Homo sapiens All-trans-retinol 13,14-reductase (RETSAT) (entries 1 to 234 of 703)

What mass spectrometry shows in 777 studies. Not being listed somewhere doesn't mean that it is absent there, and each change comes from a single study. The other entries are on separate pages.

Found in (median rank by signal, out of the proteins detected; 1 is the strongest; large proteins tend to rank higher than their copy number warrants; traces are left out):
• adipocytes  #140 of 3700 (2 studies, 130 to 160)
• K029A cells  #260 of 6600 (1 study)
• thoracic aorta  #290 of 6800 (1 study)
• brown adipocytes  #240 of 3100 (1 study)
• valve interstitial cells  #410 of 7600 (1 study)
• visceral adipose tissue  #230 of 2400 (2 studies, 200 to 260)
• N/TERT-1 keratinocytes  #550 of 6900 (1 study)
• Huh7 cells (Homo sapiens with SARS coronavirus)  #560 of 6500 (1 study)
• proximal tubular epithelial cells  #570 of 6400 (1 study)
• NUGC-4 cells  #380 of 2300 (1 study)
• jejunal enterocytes  #750 of 6200 (1 study)
• SCaBER cells  #720 of 5400 (1 study)
• intestinal organoid monolayers (Homo sapiens with microbial community)  #830 of 6300 (1 study)
• hepatic stellate cells  #860 of 6400 (1 study)
• limbal epithelial stem cells  #690 of 4100 (1 study)
• liver spheroids  #680 of 3700 (2 studies, 440 to 920)
• C3A cells  #660 of 3400 (1 study)
• intestinal epithelial cell monolayers  #890 of 5500 (1 study)
• PSN1 cells  #1100 of 8900 (1 study)
• MKN45 cells  #600 of 2400 (1 study)
• hepatocytes  #760 of 3500 (7 studies, 460 to 1100)
• fibroblasts (Homo sapiens with Human betaherpesvirus 5)  #1100 of 6900 (1 study)
• hepatocyte spheroids  #730 of 3200 (3 studies, 500 to 970)
• cultured adipocytes  #1000 of 6000 (1 study)
• ovarian clear cell carcinoma cells  #1000 of 6100 (1 study)
• LS1034 cells  #1200 of 7900 (1 study)
• LS180 cells  #1500 of 11000 (1 study)
• cultured breast cell line  #1200 of 6900 (1 study)
• kidney tubular epithelial cells  #1400 of 9200 (1 study)
• RPE1 cells  #1000 of 5100 (2 studies, 1000 to 1100)
• osteoblasts  #1200 of 7100 (1 study)
• SK-MEL-28 cells  #1200 of 7000 (2 studies, 1100 to 1300)
• HBLAK cells  #720 of 2400 (1 study)
• jejunal mucosa  #1200 of 6400 (1 study)
• LNCaP AI cells  #1200 of 6700 (1 study)
• subcutaneous adipose tissue  #840 of 3100 (4 studies, 190 to 1200)
• synovial membrane  #1300 of 7000 (1 study)
• kidney tubulointerstitium  #1300 of 6800 (1 study)
• KM12L4a cells  #1200 of 5600 (1 study)
• primary hepatocytes  #1100 of 4900 (3 studies, 1000 to 1200)
• KM12C cells  #1300 of 6800 (1 study)
• GP2d cells  #1300 of 6200 (1 study)
• low-grade serous ovarian carcinoma cell lines  #1200 of 5500 (1 study)
• astrocytes  #1200 of 5600 (1 study)
• colon goblet cells  #1300 of 6800 (1 study)
• iPSC-derived endothelial cells  #1300 of 6700 (1 study)
• bladder cancer cell lines  #1100 of 4900 (1 study)
• giant cell tumor of bone cells  #1400 of 7000 (1 study)
• Hs 578T cells  #1300 of 5800 (1 study)
• MRC-5 cells (Homo sapiens with Simian adenovirus Y25 with Severe acute respiratory syndrome coronavirus 2)  #1300 of 5900 (1 study)
• HSMM-C3 cells  #1100 of 4100 (1 study)
• PC-3 cells  #1400 of 6400 (9 studies, middle half 1200 to 2000)
• HepAD38 cells  #1200 of 4400 (1 study)
• podocytes  #920 of 2700 (2 studies, 870 to 970)
• breast  #1400 of 5900 (3 studies, 680 to 2200)
• A549-hACE2 cells  #1500 of 6700 (1 study)
• A549-hACE2 cells (Homo sapiens with Severe acute respiratory syndrome coronavirus 2)  #1500 of 6700 (1 study)
• craniopharyngioma  #1300 of 5300 (1 study)
• MNT-1 cells  #1400 of 5800 (2 studies, 1200 to 1600)
• gingival epithelial cells  #620 of 1100 (1 study)
• MEL202 R625G-DEG cells  #1600 of 7900 (1 study)
• OVCAR-3 cells  #1700 of 8700 (2 studies, 1200 to 2200)
• Calu-3 cells  #1600 of 7400 (2 studies, 1300 to 1900)
• liver microtissues  #670 of 1300 (1 study)
• patient-derived tumoroids  #1500 of 6600 (1 study)
• MRC-5 cells  #1400 of 5900 (1 study)
• PEO1 cells  #1500 of 6300 (1 study)
• liver  #1300 of 4700 (20 studies, middle half 1100 to 1600)
• enteroids  #1500 of 6300 (1 study)
• SU.86.86 cells  #1700 of 7900 (1 study)
• Huh7 cells (Homo sapiens with MERS coronavirus)  #1600 of 6900 (1 study)
• head and neck squamous cell carcinoma tumor  #1800 of 9200 (1 study)
• organotypic epidermis  #1600 of 6700 (1 study)
• BJ fibroblasts  #960 of 2500 (1 study)
• renal proximal tubular epithelial cells  #1700 of 7500 (1 study)
• differentiated neurons  #1100 of 3200 (1 study)
• Ishikawa cells  #1500 of 5400 (2 studies, 1200 to 1700)
• small intestine epithelium  #600 of 890 (1 study)
• renal proximal tubular epithelial cells (Homo sapiens with BK polyomavirus)  #1700 of 7500 (1 study)
• OKF6/TERT1 cells  #1300 of 4100 (1 study)
• EGI-1 cells  #1500 of 5800 (1 study)
• bronchial epithelial cells (Homo sapiens with Severe acute respiratory syndrome-related coronavirus)  #1500 of 5400 (1 study)
• bronchial epithelial cells (Homo sapiens with Severe acute respiratory syndrome coronavirus 2)  #1500 of 5400 (1 study)
• HFF-1 cells (Homo sapiens with Human betaherpesvirus 5)  #1500 of 5100 (1 study)
• bone marrow mesenchymal stem cells  #1500 of 5500 (2 studies, 900 to 2200)
• Calu-3 cells (Homo sapiens with Severe acute respiratory syndrome coronavirus 2)  #1800 of 7400 (4 studies, 1700 to 2100)
• esophagus  #1600 of 5800 (3 studies, 420 to 3100)
• 1321N1 cells  #2200 of 11000 (1 study)
• NCI-H660 cells  #2000 of 9500 (1 study)
• gingival fibroblasts (Homo sapiens with Human alphaherpesvirus 1)  #1500 of 5200 (1 study)
• Huh7 cells (Homo sapiens with Severe acute respiratory syndrome coronavirus 2)  #1800 of 7600 (1 study)
• Hep3B2.1-7 cells  #1700 of 6600 (1 study)
• HFFF2 cells (Homo sapiens with Human betaherpesvirus 5)  #1800 of 6800 (1 study)
• KM12 cells  #1600 of 5500 (2 studies, 1000 to 2200)
• ileum  #1300 of 3500 (1 study)
• MCF10A cells  #1700 of 6300 (7 studies, 850 to 2100)
• astrocytes (Homo sapiens with Severe acute respiratory syndrome coronavirus 2)  #1600 of 5600 (1 study)
• A-498 cells  #1900 of 7400 (1 study)
• endothelial cells  #1400 of 4300 (1 study)
• liver sinusoidal endothelial cells  #1800 of 6800 (1 study)
• Tig120 fibroblasts  #1300 of 3500 (1 study)
• jejunal enteroids  #1800 of 6700 (1 study)
• HFFF-TERT fibroblasts (Homo sapiens with Human betaherpesvirus 5)  #1900 of 7000 (2 studies, 1200 to 2500)
• colon organoids  #1600 of 5400 (2 studies, 1100 to 2200)
• kidney cortex  #1500 of 4600 (2 studies, 1300 to 1800)
• HCCLM3 cells  #1700 of 5800 (1 study)
• astrocytes (Homo sapiens with Human immunodeficiency virus 1 with Severe acute respiratory syndrome coronavirus 2)  #1700 of 5600 (1 study)
• HFE145 cells  #1100 of 2400 (1 study)
• colon mucosa  #1400 of 3700 (4 studies, 970 to 2100)
• A549 cells (Homo sapiens with Simian adenovirus Y25 with Severe acute respiratory syndrome coronavirus 2)  #1800 of 6400 (1 study)
• dermal lymphatic endothelial cells  #1600 of 4600 (1 study)
• HaCaT cells (Homo sapiens with Human alphaherpesvirus 1)  #1700 of 5800 (1 study)
• blood outgrowth endothelial cells  #2100 of 8300 (1 study)
• kidney  #1500 of 4200 (4 studies, 1400 to 1900)
• SW1463 cells  #2200 of 8600 (1 study)
• HepaRG cells  #1100 of 2300 (2 studies, 750 to 1500)
• pleura  #1700 of 5500 (1 study)
• CuFi-5 cells  #1400 of 3700 (1 study)
• A549 cells (Homo sapiens with Severe acute respiratory syndrome coronavirus 2)  #1600 of 4500 (3 studies, 1400 to 3000)
• SNU-423 cells  #1900 of 6600 (1 study)
• bronchial epithelial cells  #1600 of 4600 (2 studies, 1500 to 1700)
• SW1990 cells  #2000 of 7000 (1 study)
• pancreatic cancer cells  #1900 of 6300 (3 studies, 1600 to 3900)
• U-87 MG cells  #2100 of 7400 (3 studies, 1800 to 3300)
• KM12SM cells  #2000 of 6700 (1 study)
• DAOY cells  #2000 of 7000 (1 study)
• myotubes  #1200 of 2500 (1 study)
• HBEC3-KT cells  #1600 of 4600 (1 study)
• pericytes  #2000 of 6500 (1 study)
• synovial fibroblasts  #1900 of 6000 (1 study)
• granulosa cells  #1600 of 4000 (4 studies, 960 to 2400)
• adrenal medulla  #1200 of 2400 (1 study)
• LGG275 astrocytoma cells  #1800 of 5300 (1 study)
• BEAS-2B cells  #1800 of 5100 (2 studies, 1400 to 2200)
• lymph node perfusate  #960 of 1500 (1 study)
• JHOC-5 cells  #2100 of 6900 (2 studies, 1900 to 2300)
• NUGC cells  #1200 of 2200 (1 study)
• BT-474 cells  #2200 of 7700 (2 studies, 1900 to 2500)
• cardiac organoids  #2000 of 6600 (1 study)
• rectal cancer  #1600 of 4000 (1 study)
• bone marrow mesenchymal stromal cells  #1800 of 4800 (2 studies, 1600 to 2000)
• liver endothelial cells  #2300 of 8400 (1 study)
• T24 cells  #1900 of 5700 (3 studies, 1800 to 3100)
• lung endothelial cells  #2300 of 8500 (1 study)
• kidney endothelial cells  #2400 of 8500 (1 study)
• N/TERT keratinocytes  #1800 of 4700 (1 study)
• hTERT RPE-1 cells  #2200 of 7100 (3 studies, 1200 to 3800)
• 293T cells  #2200 of 7600 (1 study)
• cardiac endothelial cells  #2400 of 8400 (1 study)
• aortic endothelial cells  #2000 of 6100 (2 studies, 1300 to 2700)
• RH36 cells  #1700 of 4300 (1 study)
• melanoma  #2200 of 7300 (3 studies, 1500 to 4100)
• WI-38 cells  #1300 of 2500 (1 study)
• A549 cells  #2100 of 6400 (25 studies, middle half 1700 to 2400)
• gastric cancer cell lines  #2300 of 7500 (1 study)
• lung microvascular endothelial cells  #1800 of 4600 (1 study)
• cancer-associated fibroblasts  #2100 of 6700 (2 studies, 2000 to 2300)
• iPSC-derived astrocytes (Homo sapiens with JC polyomavirus)  #2300 of 7600 (1 study)
• colon  #1700 of 4300 (4 studies, 1600 to 2000)
• WM239A cells  #2200 of 7200 (1 study)
• pancreatic tumor  #2400 of 8200 (2 studies, 2300 to 2500)
• A549 cells (Homo sapiens with Influenza B virus)  #1900 of 5300 (1 study)
• MDA-MB-231-LM2 cells  #2000 of 5600 (1 study)
• A549 cells (Homo sapiens with Influenza A virus)  #2200 of 7100 (4 studies, 1400 to 3200)
• MKN cells  #1300 of 2200 (1 study)
• 293T cells (Homo sapiens with Severe acute respiratory syndrome coronavirus 2)  #2300 of 7600 (1 study)
• MDA-MB-435 cells  #1200 of 2000 (1 study)
• Huh7 cells  #2300 of 7400 (9 studies, middle half 1700 to 3000)
• heart left ventricle  #2200 of 6800 (2 studies, 2100 to 2300)
• HFF-1 cells  #2000 of 5400 (3 studies, 1900 to 2500)
• OE19 cells  #1500 of 3200 (1 study)
• HFFF2 cells  #2200 of 6700 (1 study)
• bile duct  #1800 of 4600 (1 study)
• osteosarcoma cells  #2300 of 7100 (1 study)
• hTERT-BJ-5ta fibroblasts  #1300 of 2300 (1 study)
• SNU-C5 cells (Homo sapiens with Escherichia coli)  #2600 of 9100 (1 study)
• skeletal muscle myotubes  #1600 of 3400 (2 studies, 1400 to 1900)
• internal thoracic artery endothelial cells  #1500 of 3000 (1 study)
• HCT116 cells  #2100 of 6000 (25 studies, middle half 1900 to 2600)
• skin organoid epidermis  #2300 of 7100 (1 study)
• mesangial cells  #2300 of 6800 (1 study)
• adrenal gland  #2200 of 6300 (3 studies, 970 to 2500)
• T47D cells  #2100 of 5900 (3 studies, 1500 to 3700)
• colorectal cancer organoids  #2200 of 6300 (2 studies, 1900 to 2500)
• differentiated neural progenitor cells  #2100 of 5900 (1 study)
• ARPE-19 cells  #2300 of 6600 (2 studies, 1200 to 3300)
• BT-20 cells  #2500 of 8100 (1 study)
• SKOV3-IP1 cells  #2200 of 6300 (1 study)
• ascending colon  #1300 of 2300 (1 study)
• MDA-MB-468 cells  #2200 of 6200 (4 studies, 1700 to 2700)
• cultured cancer cells  #2600 of 8300 (1 study)
• RMG-1 cells  #1400 of 2500 (1 study)
• monocyte-derived macrophages  #2100 of 5700 (5 studies, 760 to 2700)
• prostate tumor orthograft (Homo sapiens with Mus musculus)  #1500 of 3000 (1 study)
• placenta barrier model  #2400 of 7000 (1 study)
• cardiac fibroblasts  #1800 of 3900 (1 study)
• fibroblasts (Homo sapiens with human cytomegalovirus)  #2300 of 6600 (1 study)
• MOLM-13 cells  #2500 of 7600 (2 studies, 2300 to 2700)
• D283 Med cells  #2800 of 9600 (1 study)
• SK-MEL-239 cells  #2000 of 4700 (1 study)
• cancer cell lines  #2300 of 6600 (1 study)
• T-REx-293 cells  #2700 of 8900 (1 study)
• HaCaT cells  #2200 of 5800 (5 studies, 1300 to 2700)
• HepG2 cells  #2200 of 5800 (21 studies, middle half 1500 to 2500)
• SKM-1 cells  #2300 of 6000 (1 study)
• SEM cells  #2600 of 8100 (1 study)
• SNU-C5 cells  #2600 of 8000 (1 study)
• pericytes (Homo sapiens with Human immunodeficiency virus 1 with Severe acute respiratory syndrome coronavirus 2)  #2400 of 6500 (1 study)
• coronary artery endothelial cells  #1800 of 3900 (2 studies)
• DLD-1 cells  #2600 of 7800 (4 studies, 2300 to 3600)
• A549 cells (Homo sapiens with Human adenovirus C serotype 5)  #2200 of 5600 (1 study)
• pericytes (Homo sapiens with Severe acute respiratory syndrome coronavirus 2)  #2400 of 6500 (1 study)
• brain endothelial cells  #2800 of 8500 (1 study)
• HFFF-TERT fibroblasts (Homo sapiens with human cytomegalovirus)  #2600 of 7300 (1 study)
• SK-MEL-2 cells  #2400 of 6600 (1 study)
• 1BR3-hTERT cells  #2600 of 7400 (1 study)
• bone marrow stromal stem cells  #1800 of 3700 (1 study)
• iris  #1600 of 2800 (1 study)
• liver metastasis  #2500 of 7000 (1 study)
• MCF7 and T47D cells  #2600 of 7400 (1 study)
• skeletal muscle fibers  #1700 of 3200 (1 study)
• skin fibroblasts  #2000 of 4400 (7 studies, 1400 to 3300)
• MCF-7 cells  #2600 of 7200 (13 studies, middle half 2200 to 4200)
• HUVEC  #2500 of 6500 (5 studies, 840 to 3200)
• NCH82 cells  #1600 of 2600 (1 study)
• KYSE-270 cells  #2800 of 8300 (1 study)
• RT-112 cells  #1600 of 2600 (1 study)
• SK-OV-3 cells  #2200 of 4900 (2 studies, 1500 to 2800)
• metastatic pancreatic ductal adenocarcinoma tumor  #2600 of 7000 (1 study)
• MIA PaCa-2 cells  #2400 of 6100 (9 studies, middle half 2100 to 2900)
• keratinocytes  #2000 of 4000 (5 studies, 1000 to 2700)
• coronary artery smooth muscle cells  #1900 of 3600 (2 studies)
• fibroblasts (Homo sapiens with Murine respirovirus)  #2700 of 7300 (1 study)
• BT-549 cells  #2600 of 7200 (2 studies, 2100 to 3200)